**5564124 (NADP-dependent oxidoreductase domain-containing protein) in Aedes aegypti [Q17DN2]**

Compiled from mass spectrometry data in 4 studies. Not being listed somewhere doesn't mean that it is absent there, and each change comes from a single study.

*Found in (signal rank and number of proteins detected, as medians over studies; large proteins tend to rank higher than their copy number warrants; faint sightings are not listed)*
• Aag-2 cells | no. 230 of 1400 (1 study)
• midgut | no. 390 of 2900 (1 study)
• Aag-2 cells (Aedes aegypti with Chikungunya virus) | no. 340 of 1300 (1 study)
• larva | no. 430 of 860 (1 study)
• testis (Aedes aegypti with Wolbachia pipientis) | no. 1200 of 2400 (1 study)

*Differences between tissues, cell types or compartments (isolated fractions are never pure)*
• early embryo vs testis [Aedes aegypti]: quantified only in testis (n=3)